**Eicosadienoic acid**

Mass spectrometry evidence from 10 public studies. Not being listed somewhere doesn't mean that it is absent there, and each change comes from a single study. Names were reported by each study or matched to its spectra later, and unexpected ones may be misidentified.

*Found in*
• feces (Homo sapiens) | 2 studies
• cecal contents (Mus musculus) | 2 studies
• blood serum (Homo sapiens) | 1 study
• thyroid (Homo sapiens) | 1 study
• red blood cells (Homo sapiens) | 1 study
• red blood cells (Homo sapiens with Babesia divergens) | 1 study
• liver (Macaca fascicularis) | 1 study
• blood serum (Macaca fascicularis) | 1 study
• cecal contents (Mus musculus with Tritrichomonas musculis) | 1 study
• cecum (Mus musculus) | 1 study
• cecum (Mus musculus with Tritrichomonas musculis) | 1 study
• blood serum (Mus musculus) | 1 study
• blood serum (Mus musculus with Tritrichomonas musculis) | 1 study
• blood plasma (Mus musculus) | 1 study
• blood plasma (Rattus norvegicus) | 1 study
• feces (microbial community with Homo sapiens) | 1 study

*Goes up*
• age 2 months vs birth, in feces of infants and young children: 2.4-fold (n=40)
• Hürthle cell tumor vs normal thyroid, in oncocytic (Hürthle cell) thyroid tumor tissue from people vs normal thyroid tissue from people: 5.8-fold (n=18)